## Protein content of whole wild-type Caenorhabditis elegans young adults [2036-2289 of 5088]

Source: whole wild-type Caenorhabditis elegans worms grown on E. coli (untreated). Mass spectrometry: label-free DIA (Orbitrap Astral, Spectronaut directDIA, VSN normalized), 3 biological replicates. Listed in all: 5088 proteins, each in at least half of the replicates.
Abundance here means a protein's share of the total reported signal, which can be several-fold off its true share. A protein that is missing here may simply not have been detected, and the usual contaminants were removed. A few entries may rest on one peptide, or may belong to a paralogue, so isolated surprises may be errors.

| rank | gene | protein | amount (ppm) | found in |
| --- | --- | --- | --- | --- |
| 2036 | CELE_ZK899.2 | Acyltransferase 3 domain-containing protein | 44 | 3/3 |
| 2037 | akt-1 | Serine/threonine-protein kinase akt-1 | 44 | 3/3 |
| 2038 | puf-9 | PUM-HD domain-containing protein | 44 | 3/3 |
| 2039 | try-14 | Peptidase S1 domain-containing protein | 44 | 3/3 |
| 2040 | dut-1 | dUTP diphosphatase | 44 | 3/3 |
| 2041 | CELE_Y27F2A.11 | Serpentine Receptor, class I | 44 | 3/3 |
| 2042 | pycr-4 | Putative pyrroline-5-carboxylate reductase 4 | 44 | 3/3 |
| 2043 | 5N226 | Alpha-2-macroglobulin RAP C-terminal domain-containing protein | 44 | 3/3 |
| 2044 | CELE_F38A5.2 | TraB domain-containing protein | 44 | 3/3 |
| 2045 | hsb-1 | Heat shock factor-binding protein 1 | 44 | 3/3 |
| 2046 | sap-49 | Splicing factor 3B subunit 4 | 44 | 3/3 |
| 2047 | CELE_Y116A8C.30 | NADH dehydrogenase [ubiquinone] 1 alpha subcomplex subunit 12 | 44 | 3/3 |
| 2048 | ZK1098.4 | Translation initiation factor eIF2B subunit alpha | 44 | 3/3 |
| 2049 | gba-1 | Putative glucosylceramidase 1 | 44 | 3/3 |
| 2050 | spch-1 | SPerm CHromatin enriched | 44 | 3/3 |
| 2051 | ost-1 | SPARC | 44 | 3/3 |
| 2052 | CELE_K02B12.7 | Arf-GAP domain-containing protein | 44 | 3/3 |
| 2053 | mrps-34 | Mitochondrial Ribosomal Protein, Small | 44 | 3/3 |
| 2054 | sahd-1 | Deoxynucleoside triphosphate triphosphohydrolase sahd-1 | 44 | 3/3 |
| 2055 | sftb-2 | PSP proline-rich domain-containing protein | 44 | 3/3 |
| 2056 | rab-8 | Rab8 | 44 | 3/3 |
| 2057 | C15F1.1 | ShKT domain-containing protein | 44 | 3/3 |
| 2058 | coa-7 | Cytochrome c oxidase assembly factor 7 homolog | 44 | 3/3 |
| 2059 | oma-2 | CCCH-type zinc finger protein oma-2 | 44 | 3/3 |
| 2060 | ttr-42 | Transthyretin-like family protein | 44 | 3/3 |
| 2061 | unc-37 | Transcription factor unc-37 | 44 | 3/3 |
| 2062 | CELE_T20D3.6 | HIG1 domain-containing protein | 44 | 3/3 |
| 2063 | CELE_F41D9.2 | DOMON domain-containing protein | 44 | 3/3 |
| 2064 | C29F7.1 | CHK kinase-like domain-containing protein | 44 | 3/3 |
| 2065 | tsg-101 | Tumor susceptibility gene 101 protein | 44 | 3/3 |
| 2066 | ufc-1 | Ubiquitin-fold modifier-conjugating enzyme 1 | 44 | 3/3 |
| 2067 | romo-1 | Reactive oxygen species modulator 1 | 44 | 3/3 |
| 2068 | bli-4 | Endoprotease bli-4 | 44 | 3/3 |
| 2069 | oma-1 | CCCH-type zinc finger protein oma-1 | 43 | 3/3 |
| 2070 | odr-8 | Ufm1-specific protease | 43 | 3/3 |
| 2071 | zmp-4 | Peptidase metallopeptidase domain-containing protein | 43 | 3/3 |
| 2072 | fipp-1 | Pre-mRNA 3'-end-processing factor FIP1 | 43 | 3/3 |
| 2073 | CELE_R08E3.1 | EGF-like domain-containing protein | 43 | 3/3 |
| 2074 | htp-1 | HORMA domain-containing protein | 43 | 3/3 |
| 2075 | sftb-6 | Splicing factor 3B subunit 6-like protein | 43 | 3/3 |
| 2076 | npp-15 | Nuclear pore complex protein 15 | 43 | 3/3 |
| 2077 | spig-15 | Acyl carrier protein | 43 | 3/3 |
| 2078 | CELE_F45D3.4 | Uncharacterized protein | 43 | 3/3 |
| 2079 | mdt-21 | Mediator of RNA polymerase II transcription subunit 21 | 43 | 3/3 |
| 2080 | F36G3.2 | Uncharacterized protein F36G3.2 | 43 | 3/3 |
| 2081 | ugt-62 | UDP-glucuronosyltransferase | 43 | 3/3 |
| 2082 | acox-1.2 | Acyl-coenzyme A oxidase acox-1.2 | 43 | 3/3 |
| 2083 | mrpl-19 | Large ribosomal subunit protein bL19m | 43 | 3/3 |
| 2084 | emc-1 | ER membrane protein complex subunit 1 | 43 | 3/3 |
| 2085 | teg-1 | GYF domain-containing protein | 43 | 3/3 |
| 2086 | rskn-2 | Putative ribosomal protein S6 kinase alpha-2 | 43 | 3/3 |
| 2087 | C29F7.2 | CHK kinase-like domain-containing protein | 43 | 3/3 |
| 2088 | aps-2 | AP complex subunit sigma | 43 | 3/3 |
| 2089 | metl-13 | Methyltransferase domain-containing protein | 43 | 3/3 |
| 2090 | ttr-36 | Transthyretin-like family protein | 43 | 3/3 |
| 2091 | lpd-2 | LiPid Depleted | 43 | 3/3 |
| 2092 | edc-3 | DFDF domain-containing protein | 43 | 3/3 |
| 2093 | fkb-4 | peptidylprolyl isomerase | 43 | 3/3 |
| 2094 | ncx-2 | Calx-beta domain-containing protein | 43 | 3/3 |
| 2095 | CELE_H06I04.3 | Putative rRNA methyltransferase | 43 | 3/3 |
| 2096 | csn-3 | COP9 signalosome complex subunit 3 | 43 | 3/3 |
| 2097 | metr-1 | Probable methionine synthase | 43 | 3/3 |
| 2098 | C14C10.5 | Proteasome activator complex subunit 4 | 43 | 3/3 |
| 2099 | lin-28 | Protein lin-28 | 43 | 3/3 |
| 2100 | K12H4.3 | Ribosome biogenesis protein BRX1 homolog | 43 | 3/3 |
| 2101 | snx-6 | PX domain-containing protein | 43 | 3/3 |
| 2102 | leo-1 | RNA polymerase-associated protein LEO1 | 43 | 3/3 |
| 2103 | mop-25.2 | MO25-like protein 2 | 43 | 3/3 |
| 2104 | mrps-15 | Small ribosomal subunit protein uS15m | 43 | 3/3 |
| 2105 | D2023.4 | Thialysine N-epsilon-acetyltransferase | 42 | 3/3 |
| 2106 | unc-23 | BAG domain-containing protein | 42 | 3/3 |
| 2107 | trxr-1 | Thioredoxin reductase 1 | 42 | 3/3 |
| 2108 | C43E11.9 | 60S ribosome subunit biogenesis protein NIP7 homolog | 42 | 3/3 |
| 2109 | scm-1 | Secretory carrier-associated membrane protein | 42 | 3/3 |
| 2110 | CELE_F25G6.9 | Signal recognition particle 14 kDa protein | 42 | 3/3 |
| 2111 | lim-8 | PDZ domain-containing protein | 42 | 3/3 |
| 2112 | CELE_Y50D4B.4 | PAW domain-containing protein | 42 | 3/3 |
| 2113 | snu-66 | SNU (Yeast Small NUclear ribonucleoprotein associated) homolog | 42 | 3/3 |
| 2114 | bud-13 | BUD13 homolog | 42 | 3/3 |
| 2115 | unc-94 | Tropomodulin | 42 | 3/3 |
| 2116 | swsn-2.2 | SWI/SNF chromatin-remodeling accessory subunit 2 | 42 | 3/3 |
| 2117 | CELE_F41G3.6 | DUF2013 domain-containing protein | 42 | 3/3 |
| 2118 | rmd-1 | Regulator of microtubule dynamics protein 1 | 42 | 3/3 |
| 2119 | tpan-1 | Antitoxin | 42 | 3/3 |
| 2120 | tba-7 | Tubulin alpha chain | 42 | 3/3 |
| 2121 | mrpl-30 | 39S ribosomal protein L30, mitochondrial | 42 | 3/3 |
| 2122 | C50F2.4 | DUF281 domain-containing protein | 42 | 3/3 |
| 2123 | C27F2.4 | Methyltransferase BUD23 | 42 | 3/3 |
| 2124 | cat-4 | GTP cyclohydrolase 1 | 42 | 3/3 |
| 2125 | lec-8 | Probable galaptin lec-8 | 42 | 3/3 |
| 2126 | Y53F4B.39 | Beta-lactamase-like protein 2 homolog | 42 | 3/3 |
| 2127 | mrps-35 | Ribosomal protein S24/S35 mitochondrial conserved domain-containing protein | 42 | 3/3 |
| 2128 | hipr-1 | Huntington interacting protein related 1 | 42 | 3/3 |
| 2129 | dnj-11 | DnaJ homolog subfamily C member 2 | 42 | 3/3 |
| 2130 | rpoa-49 | RNA polymerase I associated factor, A49-like protein | 42 | 3/3 |
| 2131 | CELE_F10E7.6 | Uncharacterized protein | 42 | 3/3 |
| 2132 | CELE_F18C12.3 | Serum response factor-binding protein 1 | 42 | 3/3 |
| 2133 | aqp-8 | Aquaporin-9 | 42 | 3/3 |
| 2134 | lec-12 | Galectin | 42 | 3/3 |
| 2135 | B0495.9 | Uncharacterized protein B0495.9 | 42 | 3/3 |
| 2136 | Y39B6A.34 | COA8 family protein Y39B6A.34, mitochondrial | 42 | 3/3 |
| 2137 | acox-1.1 | Acyl-coenzyme A oxidase acox-1.1 | 42 | 3/3 |
| 2138 | CELE_T23B3.2 | Plasma membrane proteolipid 3 | 42 | 3/3 |
| 2139 | inx-5 | Innexin-5 | 42 | 3/3 |
| 2140 | tag-335 | Mannose-1-phosphate guanylyltransferase catalytic subunit beta | 42 | 3/3 |
| 2141 | nlp-31/nlp-29/nlp-28 | Neuropeptide-like protein 31 | 41 | 3/3 |
| 2142 | mlcd-1 | Malonyl-CoA decarboxylase, mitochondrial | 41 | 3/3 |
| 2143 | metl-18 | protein-histidine N-methyltransferase | 41 | 3/3 |
| 2144 | tba-9 | Tubulin alpha chain | 41 | 3/3 |
| 2145 | hat-1 | Histone acetyltransferase type B catalytic subunit | 41 | 3/3 |
| 2146 | elo-3 | Putative fatty acid elongase 3 | 41 | 3/3 |
| 2147 | lst-4 | Sorting nexin lst-4 | 41 | 3/3 |
| 2148 | unc-33 | Protein unc-33 | 41 | 3/3 |
| 2149 | mrps-18.c | 28S ribosomal protein S18c, mitochondrial | 41 | 3/3 |
| 2150 | spcs-2 | Signal peptidase complex subunit 2 | 41 | 3/3 |
| 2151 | csn-4 | COP9 signalosome complex subunit 4 | 41 | 3/3 |
| 2152 | cyn-12 | Peptidyl-prolyl cis-trans isomerase | 41 | 3/3 |
| 2153 | alg-1 | Protein argonaute-2 | 41 | 3/3 |
| 2154 | CELE_Y54H5A.2 | Protein HGH1 homolog | 41 | 3/3 |
| 2155 | F42H10.3 | LIM and SH3 domain protein F42H10.3 | 41 | 3/3 |
| 2156 | clpf-1 | Protein clpf-1 | 41 | 3/3 |
| 2157 | mca-2 | Calcium-transporting ATPase | 41 | 3/3 |
| 2158 | CELE_F35E12.6 | CUB-like domain-containing protein | 41 | 3/3 |
| 2159 | asp-14 | Peptidase A1 domain-containing protein | 41 | 3/3 |
| 2160 | fat-1 | Omega-3 fatty acid desaturase fat-1 | 41 | 3/3 |
| 2161 | CELE_M04B2.4 | FAD-dependent oxidoreductase domain-containing protein 1 | 41 | 3/3 |
| 2162 | icln-1 | Methylosome subunit pICln | 41 | 3/3 |
| 2163 | F32A5.4 | Uncharacterized protein F32A5.4 | 41 | 3/3 |
| 2164 | CELE_F10E7.5 | Ribosome assembly factor mrt4 | 41 | 3/3 |
| 2165 | B0511.6 | ATP-dependent RNA helicase | 41 | 3/3 |
| 2166 | dur-1 | Dauer Up-Regulated | 41 | 3/3 |
| 2167 | lin-23 | F-box/WD repeat-containing protein lin-23 | 41 | 3/3 |
| 2168 | far-8 | Fatty Acid/Retinol binding protein | 41 | 3/3 |
| 2169 | ints-11 | Integrator complex subunit 11 | 40 | 3/3 |
| 2170 | chaf-1 | CAF1-p150_C2 domain-containing protein | 40 | 3/3 |
| 2171 | pan-1 | P-granule-associated novel protein 1 | 40 | 3/3 |
| 2172 | bca-1 | Beta carbonic anhydrase 1 | 40 | 3/3 |
| 2173 | CELE_F27C1.6 | Small-subunit processome | 40 | 3/3 |
| 2174 | cyn-15 | PPIase cyclophilin-type domain-containing protein | 40 | 3/3 |
| 2175 | CELE_T22C1.6 | Transport and Golgi organization protein 1 homolog | 40 | 3/3 |
| 2176 | mrps-14 | Small ribosomal subunit protein uS14m | 40 | 3/3 |
| 2177 | CELE_ZK228.3 | YitH acetyltransferase (GNAT) domain-containing protein | 40 | 3/3 |
| 2178 | CELE_T25B9.1 | Aminotransferase class I/classII domain-containing protein | 40 | 3/3 |
| 2179 | CELE_F56C9.10 | BCAS3 domain-containing protein | 40 | 3/3 |
| 2180 | CELE_Y32F6A.5 | Retinoid-inducible serine carboxypeptidase | 40 | 3/3 |
| 2181 | sur-6 | Serine/threonine-protein phosphatase 2A regulatory subunit sur-6 | 40 | 3/3 |
| 2182 | rpac-19 | Probable DNA-directed RNA polymerases I and III subunit RPAC2 | 40 | 3/3 |
| 2183 | rpb-2 | DNA-directed RNA polymerase II subunit RPB2 | 40 | 3/3 |
| 2184 | snrp-40.1 | WD_REPEATS_REGION domain-containing protein | 40 | 3/3 |
| 2185 | cka-1 | Choline/ethanolamine kinase | 40 | 3/3 |
| 2186 | CELE_T19D12.4 | VWFA domain-containing protein | 40 | 3/3 |
| 2187 | dhrs-4 | Dehydrogenase/reductase SDR family member 4 | 40 | 3/3 |
| 2188 | prmt-9 | PRotein arginine MethylTransferase | 40 | 3/3 |
| 2189 | ani-1 | Anillin-like protein 1 | 40 | 3/3 |
| 2190 | sfa-1 | Branchpoint-bridging protein | 40 | 3/3 |
| 2191 | bre-1 | GDP-mannose 4,6 dehydratase 1 | 40 | 3/3 |
| 2192 | mmaa-1 | Methylmalonic aciduria type A homolog, mitochondrial | 40 | 3/3 |
| 2193 | mask-1 | Ankyrin repeat and KH domain-containing protein mask-1 | 40 | 3/3 |
| 2194 | C01G8.1 | Uncharacterized protein | 40 | 3/3 |
| 2195 | C45B2.2 | Neuropeptide-Like Protein | 40 | 3/3 |
| 2196 | CELE_F21C10.7 | Ig-like domain-containing protein | 40 | 3/3 |
| 2197 | C50F4.16 | Nudix hydrolase domain-containing protein | 40 | 3/3 |
| 2198 | pud-3 | 5C820 | 40 | 3/3 |
| 2199 | CELE_Y61A9LA.10 | Bms1-type G domain-containing protein | 40 | 3/3 |
| 2200 | nhr-184 | Nuclear Hormone Receptor family | 40 | 3/3 |
| 2201 | swsn-7 | SWI/SNF chromatin remodeling complex subunit swsn-7 | 40 | 3/3 |
| 2202 | CELE_F26G1.5 | Domain of unknown function DB domain-containing protein | 40 | 3/3 |
| 2203 | ndub-2 | Probable NADH dehydrogenase [ubiquinone] 1 beta subcomplex subunit 2, mitochondrial | 39 | 3/3 |
| 2204 | cht-3 | Chitinase-like protein C25A8.4 | 39 | 3/3 |
| 2205 | mdt-6 | Mediator of RNA polymerase II transcription subunit 6 | 39 | 3/3 |
| 2206 | eea-1 | EEA1 | 39 | 3/3 |
| 2207 | CELE_ZK185.3 | Glycine N-acyltransferase-like protein | 39 | 3/3 |
| 2208 | plst-1 | Calponin-homology (CH) domain-containing protein | 39 | 3/3 |
| 2209 | fkb-3 | peptidylprolyl isomerase | 39 | 3/3 |
| 2210 | agt-1 | Methylated-DNA--protein-cysteine methyltransferase | 39 | 3/3 |
| 2211 | rab-35 | Ras-related protein Rab-35 | 39 | 3/3 |
| 2212 | CELE_T10F2.2 | Mitochondrial ornithine transporter 1 | 39 | 3/3 |
| 2213 | F25B5.3 | Putative cytosolic 5'-nucleotidase 3 | 39 | 3/3 |
| 2214 | C53B7.2 | TIL domain-containing protein | 39 | 3/3 |
| 2215 | clpp-1 | ATP-dependent Clp protease proteolytic subunit 1, mitochondrial | 39 | 3/3 |
| 2216 | B0393.9 | Insulin/EGF-Receptor L Domain protein | 39 | 3/3 |
| 2217 | acds-10 | Acyl-CoA dehydrogenase family member 11 | 39 | 3/3 |
| 2218 | txt-11 | PAW domain-containing protein | 39 | 3/3 |
| 2219 | CELE_Y59A8B.8 | Gamma-soluble NSF attachment protein | 39 | 3/3 |
| 2220 | gei-17 | E3 SUMO-protein ligase gei-17 | 39 | 3/3 |
| 2221 | CELE_Y71F9AL.12 | UAE_UbL domain-containing protein | 39 | 3/3 |
| 2222 | mex-3 | K Homology domain-containing protein | 39 | 3/3 |
| 2223 | aly-2 | Chromatin target of PRMT1 protein C-terminal domain-containing protein | 39 | 3/3 |
| 2224 | mct-4 | MFS domain-containing protein | 39 | 3/3 |
| 2225 | nduc-2 | NADH dehydrogenase [ubiquinone] 1 subunit C2 | 39 | 3/3 |
| 2226 | C04H5.1 | Multifunctional methyltransferase subunit TRM112-like protein | 39 | 3/3 |
| 2227 | ned-8 | Ubiquitin-like protein NEDD8 | 39 | 3/3 |
| 2228 | npp-13 | Nuclear pore protein | 39 | 3/3 |
| 2229 | mex-6 | Zinc finger protein mex-6 | 39 | 3/3 |
| 2230 | lect-2 | Leukocyte cell-derived chemotaxin-2 homolog | 39 | 3/3 |
| 2231 | fard-1 | Fatty acyl-CoA reductase | 39 | 3/3 |
| 2232 | abtm-1 | Iron-sulfur clusters transporter ABCB7, mitochondrial | 39 | 3/3 |
| 2233 | ctg-2 | CRAL-TRIO domain-containing protein | 39 | 3/3 |
| 2234 | rsp-7 | Probable splicing factor, arginine/serine-rich 7 | 39 | 3/3 |
| 2235 | mrpl-11 | Large ribosomal subunit protein uL11m | 39 | 3/3 |
| 2236 | ify-1 | Securin-like protein | 39 | 3/3 |
| 2237 | C05C8.1 | ATP synthase subunit s, mitochondrial | 39 | 3/3 |
| 2238 | C12D5.9 | DUF19 domain-containing protein | 39 | 3/3 |
| 2239 | ppat-1 | Amidophosphoribosyltransferase | 39 | 3/3 |
| 2240 | hpo-40 | Hypersensitive to pore-forming toxin protein 40 | 39 | 3/3 |
| 2241 | B0495.7 | Putative endoplasmic reticulum metallopeptidase 1-A | 39 | 3/3 |
| 2242 | gst-20 | Glutathione S-transferase | 39 | 3/3 |
| 2243 | fbxa-72 | DUF38 domain-containing protein | 39 | 3/3 |
| 2244 | 4D656 | Endoplasmic reticulum transmembrane protein | 39 | 3/3 |
| 2245 | bmk-1 | Kinesin-like protein | 39 | 3/3 |
| 2246 | C16C10.8 | Uncharacterized protein C16C10.8 | 39 | 3/3 |
| 2247 | CELE_K07A1.10 | Large ribosomal subunit protein mL64 | 39 | 3/3 |
| 2248 | CELE_Y37E11B.5 | tRNA-dihydrouridine(47) synthase | 39 | 3/3 |
| 2249 | CELE_F41B4.1 | ZM domain-containing protein | 39 | 3/3 |
| 2250 | ivns-1 | BTB domain-containing protein | 38 | 3/3 |
| 2251 | fzo-1 | Transmembrane GTPase fzo-1 | 38 | 3/3 |
| 2252 | sql-1 | GRIP domain-containing protein | 38 | 3/3 |
| 2253 | ctsa-3.1 | Serine carboxypeptidase ctsa-3.1 | 38 | 3/3 |
| 2254 | snb-1 | Synaptobrevin-1 | 38 | 3/3 |
| 2255 | dlat-2 | 2-oxoacid dehydrogenase acyltransferase catalytic domain-containing protein | 38 | 3/3 |
| 2256 | CELE_F52B5.2 | Protein kinase domain-containing protein | 38 | 3/3 |
| 2257 | CELE_Y18H1A.4 | Histidine phosphatase family protein | 38 | 3/3 |
| 2258 | zyx-1 | Zyxin | 38 | 3/3 |
| 2259 | F09E5.8 | Pyridoxal phosphate homeostasis protein | 38 | 3/3 |
| 2260 | spp-5 | Saposin B-type domain-containing protein | 38 | 3/3 |
| 2261 | CELE_Y39A3CL.4 | TLDc domain-containing protein | 38 | 3/3 |
| 2262 | clc-6 | Clc-like protein | 38 | 2/3 |
| 2263 | rabn-5 | FYVE-type domain-containing protein | 38 | 3/3 |
| 2264 | cpz-2 | cathepsin X | 38 | 3/3 |
| 2265 | syf-3 | TPR_REGION domain-containing protein | 38 | 3/3 |
| 2266 | CELE_F13H8.2 | Small-subunit processome Utp12 domain-containing protein | 38 | 3/3 |
| 2267 | tag-96 | Galactokinase | 38 | 3/3 |
| 2268 | tag-307 | ApaG domain-containing protein | 38 | 3/3 |
| 2269 | npp-11 | Nsp1_C domain-containing protein | 38 | 3/3 |
| 2270 | cpr-1 | Gut-specific cysteine proteinase | 38 | 3/3 |
| 2271 | csn-2 | COP9 signalosome complex subunit 2 | 38 | 3/3 |
| 2272 | smc-4 | Structural maintenance of chromosomes protein 4 | 38 | 3/3 |
| 2273 | ubh-1 | Ubiquitin carboxyl-terminal hydrolase | 38 | 3/3 |
| 2274 | CELE_Y116A8C.27 | ATP synthase mitochondrial F1 complex assembly factor 2 | 38 | 3/3 |
| 2275 | spe-5 | V-type proton ATPase subunit B 2 | 38 | 3/3 |
| 2276 | gldi-2 | EGF-like domain-containing protein | 38 | 3/3 |
| 2277 | par-1 | Serine/threonine-protein kinase par-1 | 38 | 3/3 |
| 2278 | ppk-1 | PIPK domain-containing protein | 38 | 3/3 |
| 2279 | ttr-5 | Transthyretin-like protein 5 | 38 | 3/3 |
| 2280 | C08F8.3 | Uncharacterized protein | 38 | 3/3 |
| 2281 | CELE_T07D3.9 | HotDog ACOT-type domain-containing protein | 38 | 3/3 |
| 2282 | CELE_ZK84.1 | Flocculation protein FLO11 | 38 | 3/3 |
| 2283 | cir-1 | CBF1-interacting co-repressor CIR N-terminal domain-containing protein | 38 | 3/3 |
| 2284 | CELE_R53.5 | Peroxiredoxin-like 2A | 38 | 3/3 |
| 2285 | dnj-10 | DnaJ homolog dnj-10 | 38 | 3/3 |
| 2286 | wdr-12 | Ribosome biogenesis protein WDR12 homolog | 38 | 3/3 |
| 2287 | mdt-8 | Mediator of RNA polymerase II transcription subunit 8 | 38 | 3/3 |
| 2288 | CELE_Y17G7B.3 | hydroxyacylglutathione hydrolase | 38 | 3/3 |
| 2289 | rsu-1 | Ras suppressor protein 1 | 38 | 3/3 |